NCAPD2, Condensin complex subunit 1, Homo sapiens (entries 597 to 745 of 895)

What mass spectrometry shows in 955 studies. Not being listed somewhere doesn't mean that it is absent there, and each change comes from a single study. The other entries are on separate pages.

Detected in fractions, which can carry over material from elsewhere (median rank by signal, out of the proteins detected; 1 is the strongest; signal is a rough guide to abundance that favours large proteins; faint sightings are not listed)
- HBEC34-KT cells, culture medium  rank 1300 of 5000 (1 study)
- colorectal cancer cell lines, culture medium  rank 1200 of 4100 (1 study)
- pancreatic cancer cell lines, culture medium  rank 1200 of 4100 (1 study)

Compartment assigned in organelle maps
- nucleus  U2OS cells, HCT116 cells, CFBE41o- cells
- chromatin  THP-1 cells

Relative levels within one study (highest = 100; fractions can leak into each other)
- CAL-51 cells 100, BT-20 cells 90, HCC38 cells 75, HCC1143 cells 74, down to HCC1419 cells 45
- liver sinusoidal endothelial cells 100, hepatic stellate cells 13, Kupffer cells 5
- KOPN-8 cells cell surface 100, BEL-1 cells cell surface 62, REH cells cell surface 57, SEM cells cell surface 49, down to TOM-1 cells cell surface 24
- ML-2 cells 100, U-937 cells 74, HEL92.1.7 cells 73, THP-1 cells 72, down to ME-1 cells 21
- SH-4 cells 100, RPMI-7951 cells 98, SK-MEL-1 cells 69, G-361 cells 56, down to SK-MEL-3 cells 31
- COR-L24 cells 100, KYSE-270 cells 95, SU.86.86 cells 46, TT cells 40
- 2102Ep cells 100, embryonic stem cells 91
- PNT2 cells membranes 100, SK-BR-3 cells membranes 23, Caco-2 cells membranes 7
- HFE cells 100, MKN cells 36, NUGC cells 17
- induced pluripotent stem cells 100, HUVEC 10, iPSC-derived endothelial cells 7
- U2OS cells 100, HEK293T cells 81, RPE1 cells 74, HCT116 cells 57
- PH5CH hepatocytes 100, HLE cells 74, Hep3B cells 64, HLF cells 58, down to HepG2 cells 24
- BLM cells 100, LPS141 cells 75, NCI-H2030 cells 67, A431 cells 60, down to MCF7 cells 30
- SW1990 cells 100, HPAC cells 90, Panc 10.05 cells 83, MIA PaCa-2 cells 74, down to AsPC-1 cells 46
- Jurkat cells 100, A549 cells 97, U2OS cells 95, MCF7 cells 76, down to LNCaP cells 10
- PH5CM-LTb1 cells 100, PH5CH cells 85, PH5CH-LTm cells 83, HLE cells 63, down to HepG2 cells 21
- ES-2 cells 100, IGROV1 cells 86, A2780 cells 75, NIH:OVCAR-3 cells 68, down to CaOV3 cells 39
- bone marrow reticulocytes 100, reticulocytes 3
- fractions of MDA-MB-231 cells: small extracellular vesicles 100, blebbisomes 91, motile vesicles 58, large extracellular vesicles 30

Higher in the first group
- 22Rv1 prostate cancer cells vs benign RWPE-1 cells, both in MEM, in human 22Rv1 prostate cancer cells vs human RWPE-1 benign prostate epithelial cells: 2.2-fold (n=3)
- EBV infection (2 days) vs uninfected, in primary B cells isolated from human peripheral blood and cultured: 1.5-fold (n=3)
- EBV infection (4 days) vs uninfected, in primary B cells isolated from human peripheral blood and cultured: 12-fold (n=3)
- EBV infection (7 days) vs uninfected, in primary B cells isolated from human peripheral blood and cultured: 11-fold (n=3)
- EBV infection (14 days) vs uninfected, in primary B cells isolated from human peripheral blood and cultured: 9.4-fold (n=3)
- EBV infection (28 days) vs uninfected, in primary B cells isolated from human peripheral blood and cultured: 9.8-fold (n=3)
- ARDS vs healthy control, in sorted CD14++CD16- classical blood monocytes of adults: 7.7-fold (n=4)
- chronic granulomatous disease vs healthy, in purified blood neutrophil granulocytes from humans: 2.1-fold (n=5)
- bone marrow (immature) reticulocytes vs circulating reticulocytes, in human bone marrow reticulocytes vs human circulating reticulocytes isolated from peripheral blood: 28-fold (n=4)
- BT-549 triple-negative breast cancer cells vs non-tumorigenic MCF-10A cells, in human BT-549 breast cancer cells vs human MCF-10A breast epithelial cells: 1.8-fold (n=9)
- 3D culture vs 2D culture, in human C3A hepatocellular carcinoma cells: 3.3-fold (n=3)
- SARS-CoV-2 infection (24 h) vs mock, in human Calu-3 cells: 1.3-fold (n=3)
- 96 h after BCR stimulation vs before stimulation, in primary chronic lymphocytic leukemia B cells from peripheral blood of patients, cultured ex vivo: 12-fold (n=6)
- colorectal cancer tumor vs adjacent normal tissue, in colon tissue from colorectal cancer patients: 2.7-fold (n=45)
- invasive carcinoma vs FOXJ1-negative epithelium, in laser-microdissected epithelial cells from human fallopian tube lesions and high-grade serous carcinoma: 1.5-fold (n=6)
- Httex1 72Q-GFP vs GFP alone, in urea-soluble insoluble fraction of human HEK293 cells transfected with huntingtin exon 1 constructs: 2.7-fold (n=3)
- iPSC 201B7 vs parental dermal fibroblasts, in human induced pluripotent stem cells 201B7 vs human dermal fibroblasts HDF1388 in culture: 3.9-fold (n=3)
- JC polyomavirus infection (day 21) vs mock infection, in small extracellular vesicles from the supernatant of human iPSC-derived astrocytes: quantified only in JCPyV D21 (n=4)
- JC polyomavirus infection (day 28) vs mock infection, in small extracellular vesicles from the supernatant of human iPSC-derived astrocytes: quantified only in JCPyV D28 (n=4)
- passage 0 vs day 17 of differentiation, in human induced pluripotent stem cells differentiated into keratinocytes in culture: 2.1-fold (n=5)
- PUM2 siRNA vs non-targeting siRNA, in human KGN granulosa tumor cells: 1.7-fold (n=3)
- CL1-5 cell line vs CL1-0 cell line, in membrane proteins from human lung adenocarcinoma cell lines: 1.9-fold (n=3)
- squamous cell carcinoma vs adenocarcinoma, in early-stage non-small cell lung cancer tumours: 1.6-fold (n=32)
- large cell carcinoma vs adenocarcinoma, in early-stage non-small cell lung cancer tumours: 1.5-fold (n=22)
- large cell neuroendocrine carcinoma vs adenocarcinoma, in early-stage non-small cell lung cancer tumours: 2.2-fold (n=10)
- MDA-MB-231 triple-negative breast cancer cells vs non-tumorigenic MCF-10A cells, in human MDA-MB-231 breast cancer cells vs human MCF-10A breast epithelial cells: 3.6-fold (n=9)
- wheldone (1 µM, 24 h) vs DMSO, in human OV231 ovarian cancer cells: 3-fold (n=3)
- wheldone (1 µM, 24 h) vs DMSO, in human OVCAR3 ovarian cancer cells: 1.9-fold (n=3)
- fragile X syndrome vs control, in neurons differentiated from human pluripotent stem cells: 1.7-fold (n=4)
- STAU1 knockdown vs control, in human RD embryonal rhabdomyosarcoma cells: 2.2-fold (n=3)
- 48 h after enzymatic dissociation vs undissociated monolayer, in human induced pluripotent stem cell-derived retinal pigment epithelium monolayers: 2.4-fold (n=3)
- palbociclib alone (enlarged) vs palbociclib plus Torin1 for 6 days, in human RPE1 cells arrested in G1 with palbociclib: 3.1-fold (n=3)
- enlarged cells vs contact-inhibited cells, both in palbociclib for 6 days, in human RPE1 cells arrested in G1 with palbociclib: 2.8-fold (n=3)
- KSFM vs MEM culture medium in RWPE-1 cells, in human RWPE-1 benign prostate epithelial cells: 1.7-fold (n=3)
- lapatinib plus human serum vs lapatinib alone, in human SK-BR-3 breast cancer cells: 1.8-fold (n=2)
- MVA infection (12 h) vs mock-infected (12 h), in PMA-differentiated human THP-1 macrophages: 1.4-fold (n=2)
- MVA infection with cytosine arabinoside (12 h) vs mock-infected (12 h), in PMA-differentiated human THP-1 macrophages: 1.4-fold (n=2)
- TNF plus Smac mimetic plus IDN-6556 (7 h) vs untreated, in culture supernatant of human U937 cells: 2.1-fold (n=4)

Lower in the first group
- 6 Gy irradiation (48 h) vs untreated, in PBRM1 knockout cells, in human 1BR3-hTERT immortalized fibroblasts: 1.6-fold (n=2)
- PeS-9 (4 µM, 4 h) vs DMSO vehicle, in human 22Rv1 prostate cancer cells: 1.5-fold (n=3)
- PeS-9 (4 µM, 48 h) vs DMSO vehicle, in human 22Rv1 prostate cancer cells: 1.5-fold (n=3)
- vemurafenib (24 h) vs untreated, in human A375 melanoma cells: 1.7-fold (n=3)
- riboflavin-deficient vs 1 µM riboflavin medium, 144 h, in human A375 melanoma cells: 1.5-fold (n=5)
- bleomycin (60 ug/mL, 72 h) vs DMSO control, in human A549 lung adenocarcinoma cells: 4.5-fold (n=5)
- cisplatin vs dimethylformamide vehicle, in human A549 lung carcinoma cells: 2.4-fold (n=5)
- 4 Gy ionizing radiation vs unirradiated, both control siRNA, in human A549 lung carcinoma cells: 2.3-fold (n=3)
- 4 Gy ionizing radiation vs unirradiated, both PRDX6 knockdown, in human A549 lung carcinoma cells: 2.1-fold (n=3)
- tubercidin vs DMSO, SARS-CoV infected, in human A549-ACE2 cells: 1.8-fold (n=4)
- tubercidin vs DMSO, SARS-CoV-2 infected, in human A549-ACE2 cells: 1.8-fold (n=4)
- doxycycline-induced EWSR1-FLI1 knockdown vs untreated, in human A673 Ewing sarcoma cells with doxycycline-inducible EWSR1-FLI1 shRNA: 2-fold (n=3)
- LPS (24 h) vs untreated, in differentiated polarized monolayers of human ARPE-19 cells: 1.4-fold (n=3)
- osteogenic induction for 14 days vs growth medium (day 0), mock control cells, in human ASC/TERT1 adipose-derived mesenchymal stem cells carrying an empty vector: 1.6-fold (n=3)
- 100 µM paraquat (24 h) vs untreated, in primary human brain microvascular endothelial cells expanded in culture: 2.3-fold (n=3)
- tazemetostat vs DMSO, wild-type HIV-1 infection, in human CD4+ T cells infected in vitro with wild-type HIV-1: 2.1-fold (n=6)
- day 25 vs day 0 of differentiation, in human cerebral organoids derived from stem cells: 1.5-fold (n=4)
- day 43 vs day 0 of differentiation, in human cerebral organoids derived from stem cells: 1.4-fold (n=4)
- day 70 vs day 0 of differentiation, in human cerebral organoids derived from stem cells: 1.8-fold (n=4)
- day 120 vs day 0 of differentiation, in human cerebral organoids derived from stem cells: 2-fold (n=4)
- doxycycline-induced EWSR1-FLI1 knockdown vs untreated, in human CHLA-10 Ewing sarcoma cells with doxycycline-inducible EWSR1-FLI1 shRNA: 1.5-fold (n=3)
- differentiated cells vs stem cells, in differentiated epithelial cells of human colon organoids grown in vitro vs stem cells of human colon organoids grown in vitro: 1.6-fold (n=3)
- cortical organoids (IDMA medium) vs undifferentiated iPSCs, in 10-week cortical organoids differentiated from human induced pluripotent stem cells vs human induced pluripotent stem cells (UCLiOO017-A-1 line): 75-fold (n=3)
- cortical organoids (BrainPhys medium) vs undifferentiated iPSCs, in 10-week cortical organoids differentiated from human induced pluripotent stem cells vs human induced pluripotent stem cells (UCLiOO017-A-1 line): 25-fold (n=3)
- everolimus vs DMSO, in CT5-3hTERT cancer-associated fibroblast spheroids: 3.7-fold (n=3)
- luminespib vs DMSO, in CT5-3hTERT cancer-associated fibroblast spheroids: 2.6-fold (n=3)
- omipalisib vs DMSO, in CT5-3hTERT cancer-associated fibroblast spheroids: 3-fold (n=3)
- conversion into adipocyte-like cells vs non-converted fibroblasts, in normal human dermal fibroblasts cultured in vitro: quantified only in Fibroblasts (n=6)
- 14 days of differentiation (PBS) vs undifferentiated, in human neural stem cells differentiated in culture for 14 days vs human neural stem cells in culture: 1.9-fold (n=3)
- embryoid body differentiation vs undifferentiated stem cells, in embryoid bodies differentiated from human HS980 embryonic stem cells vs human HS980 embryonic stem cells: 1.6-fold (n=3)
- doxycycline-induced EWSR1-FLI1 knockdown vs untreated, in human EW-1 Ewing sarcoma cells with doxycycline-inducible EWSR1-FLI1 shRNA: 1.6-fold (n=3)
- doxycycline-induced EWSR1-FLI1 knockdown vs untreated, in human EW-22 Ewing sarcoma cells with doxycycline-inducible EWSR1-FLI1 shRNA: 1.7-fold (n=3)
- doxycycline-induced EWSR1-ERG knockdown vs untreated, in human EW-3 Ewing sarcoma cells with doxycycline-inducible EWSR1-ERG shRNA: 2-fold (n=3)
- 5 µM DDI199 (48 h) vs untreated, in patient-derived GNS166 glioma stem cells: 3.8-fold (n=3)
- 5 µM FRB44 vs untreated, in patient-derived GNS166 glioma stem cells cultured as adherent neural stem cell cultures: 2.2-fold (n=4)
- 5 µM FRB56 vs untreated, in patient-derived GNS166 glioma stem cells cultured as adherent neural stem cell cultures: 2.4-fold (n=4)
- YRDC knockdown vs control knockdown, both in high threonine medium, in human GSC456 glioblastoma stem cells: 1.9-fold (n=4)
- NAA38 knockout vs wild type, in human HAP1 cells: 2.1-fold (n=4)
- gefitinib-resistant HCC827/GR vs parental HCC827, in human HCC827 lung adenocarcinoma cells: 1.8-fold (n=3)
- 20 µM berberine vs DMSO control, in human HCT116 colon cancer cells: 8-fold (n=3, technical repeats)
- 40 µM berberine vs DMSO control, in human HCT116 colon cancer cells: 8.9-fold (n=3, technical repeats)
- indisulam (24 h) vs DMSO, in human HCT116 cells: 1.5-fold (n=6)
- MRPS27 knockout vs wild type, in human HEK293 cells: 2.4-fold (n=4)
- hypoxia (1% O2, 1 week) vs normoxia (21% O2), in human HEK293 wild-type cells: 1.6-fold (n=3)
- LYSET knockout vs wild type, in lysosomes purified from human HEK293T cells: 1.8-fold (n=3)
- simvastatin (25 µM, 48 h) vs vehicle control, in human HepG2 cells: 2.7-fold (n=3, technical repeats)
- sodium butyrate (0.5 mM, 5 days) vs undifferentiated, in human HL-60 clone 15 cells: 1.7-fold (n=4)
- narciclasine (24 h) vs DMSO, in human HMC3 microglial cells: 1.8-fold (n=3)
- PHD2 and GSTP1 double knockout vs control, in human HT29 colorectal cancer cells: 2.4-fold (n=3)
- ionizing radiation-induced senescence vs proliferating cells, in human hTERT RPE-1 retinal pigment epithelial cells: 9.1-fold (n=4)
- day 7 vs day 0 of differentiation, in human imBMEP-A immortalized bone marrow erythroid progenitor cells: 26-fold (n=8)
- replicative senescent vs proliferative, in NP-40-insoluble fraction of human IMR90 lung fibroblasts: 2.3-fold (n=4)
- replicative senescent vs proliferative, both ATP-supplemented, in NP-40-insoluble fraction of human IMR90 lung fibroblasts: 2.2-fold (n=4)
- replicative senescent vs proliferative, in NP-40-soluble fraction of human IMR90 lung fibroblasts: 2-fold (n=4)
- replicative senescent vs proliferative, both ATP-supplemented, in NP-40-soluble fraction of human IMR90 lung fibroblasts: 2.2-fold (n=4)
- replicative senescent vs proliferative, in total lysate of human IMR90 lung fibroblasts: 2.1-fold (n=4)
- Inflachromene (5 days) vs untreated, in proliferative early-passage human IMR90 lung fibroblasts: 8.2-fold (n=3)
- serum starvation (0.01% FBS, 1 day) vs complete medium, in proliferative early-passage human IMR90 lung fibroblasts: 3.2-fold (n=3)
- hydrogen peroxide (2 h, lysed 24 h later) vs untreated, in proliferative early-passage human IMR90 lung fibroblasts: 1.6-fold (n=3)
- replicative senescence vs proliferative cells, in human IMR90 lung fibroblasts: 1.7-fold (n=4)
- replicative senescence vs proliferative, in human IMR90 lung fibroblasts: 1.5-fold (n=4)
- replicative senescence vs proliferative, both treated with 8 uM Bortezomib for 4 h, in human IMR90 lung fibroblasts: 1.5-fold (n=4)
- induced hepatocytes vs iPSCs, both control, in induced hepatocytes differentiated from human iPSCs in culture vs human induced pluripotent stem cells: quantified only in iPSC control (n=5)
- Ngn2-induced neurons (18 days) vs hiPSCs, in human hiPSC-derived Ngn2-induced neurons vs human hiPSCs: 5-fold (n=2)
- day 4 vs day 0 of neuronal differentiation, in H9 human embryonic stem cells differentiating into induced neurons by NGN2 induction: 1.5-fold (n=2)
- day 6 vs day 0 of neuronal differentiation, in H9 human embryonic stem cells differentiating into induced neurons by NGN2 induction: 1.6-fold (n=2)
- day 8 vs day 0 of neuronal differentiation, in H9 human embryonic stem cells differentiating into induced neurons by NGN2 induction: 1.9-fold (n=2)
- day 10 vs day 0 of neuronal differentiation, in H9 human embryonic stem cells differentiating into induced neurons by NGN2 induction: 1.8-fold (n=2)
- day 12 vs day 0 of neuronal differentiation, in H9 human embryonic stem cells differentiating into induced neurons by NGN2 induction: 2.3-fold (n=2)
- 9 days of differentiation vs undifferentiated iPSCs, in human iPSC-derived NGN2-induced glial-free excitatory neurons (igNeurons) differentiated from iPSCs: 15-fold (n=3)
- day 7 of neuronal induction vs undifferentiated iPSCs, in human iPSC-derived cells carrying doxycycline-inducible NGN2, cultured feeder-free: 7.3-fold (n=3)
- day 14 of neuronal induction vs undifferentiated iPSCs, in human iPSC-derived cells carrying doxycycline-inducible NGN2, cultured feeder-free: 3.6-fold (n=3)
- pro-fibrotic conditions (no bFGF, higher seeding density) vs control (bFGF), in decellularized extracellular matrix deposited by iPSC-derived cardiac fibroblasts: 2.6-fold (n=3)
- day 60 vs day 5 of maturation, wild type, in human iPSC-derived cardiomyocytes: 4.9-fold (n=3)
- day 60 vs day 5 of maturation, cTnC D65A mutant, in human iPSC-derived cardiomyocytes: 3.7-fold (n=3)
- iPSC-derived endothelial cells (day 21) vs undifferentiated iPSCs, in human iPSC-derived endothelial cells vs human induced pluripotent stem cells: 13-fold (n=3)
- day 17 of differentiation vs day 0, in human induced pluripotent stem cells differentiated into keratinocytes in culture: 4.9-fold (n=5)
- day 7 of neuronal differentiation vs undifferentiated iPSCs, in human KOLF2.1J iPSCs differentiated into neurons in culture: 5.3-fold (n=5)
- day 10 of neuronal differentiation vs undifferentiated iPSCs, in human KOLF2.1J iPSCs differentiated into neurons in culture: 9.9-fold (n=5)
- day 14 of neuronal differentiation vs undifferentiated iPSCs, in human KOLF2.1J iPSCs differentiated into neurons in culture: 13-fold (n=5)
- day 21 of neuronal differentiation vs undifferentiated iPSCs, in human KOLF2.1J iPSCs differentiated into neurons in culture: 11-fold (n=5)
- day 28 of neuronal differentiation vs undifferentiated iPSCs, in human KOLF2.1J iPSCs differentiated into neurons in culture: 13-fold (n=5)
- day 5 vs day 0 of doxycycline-induced NGN3 differentiation, in human NGN3-inducible iPSC-derived neurons (NGN3m line) differentiated in culture: 2.4-fold (n=3)
- day 5 vs day 3 of doxycycline-induced NGN3 differentiation, in human NGN3-inducible iPSC-derived neurons (NGN3m line) differentiated in culture: 2.3-fold (n=3)
- day 4 of differentiation vs day 0 iPSCs, in human Ff-I01 iPSCs differentiated into hepatocyte-like cells in 2D culture: 1.9-fold (n=2)
- day 7 of differentiation vs day 0 iPSCs, in human Ff-I01 iPSCs differentiated into hepatocyte-like cells in 2D culture: 4.1-fold (n=3)
- day 9 of differentiation vs day 0 iPSCs, in human Ff-I01 iPSCs differentiated into hepatocyte-like cells in 2D culture: 4.3-fold (n=3)